## Chlamydomonas reinhardtii CHLRE_06g278170v5 (FAS1 domain-containing protein)

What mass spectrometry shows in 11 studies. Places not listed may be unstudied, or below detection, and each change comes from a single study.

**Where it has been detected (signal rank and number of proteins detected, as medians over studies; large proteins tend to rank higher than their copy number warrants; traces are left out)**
- cultured cells; no. 660 of 2300 (9 studies, middle half 570 to 900)

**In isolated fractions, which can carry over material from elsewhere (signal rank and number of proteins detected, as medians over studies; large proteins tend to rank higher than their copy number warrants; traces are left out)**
- cultured cells, extracellular vesicles; no. 150 of 1400 (1 study)
- cultured cells, thylakoids; no. 620 of 2200 (1 study)